**Cbx2 Chromobox 2, Rattus norvegicus [M0RE14]**

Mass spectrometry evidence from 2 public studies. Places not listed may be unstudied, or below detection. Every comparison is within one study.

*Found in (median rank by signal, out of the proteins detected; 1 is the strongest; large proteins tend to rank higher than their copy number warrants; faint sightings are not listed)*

  heart primordium | rank 3900 of 7200 (1 study)

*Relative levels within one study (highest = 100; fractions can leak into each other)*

  fractions of INS-1E cells: nucleus 100, membranes 23, whole 14

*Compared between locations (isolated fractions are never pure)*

  nucleus vs total lysate, in Rattus norvegicus INS-1E cells: 6.9x higher (n=3)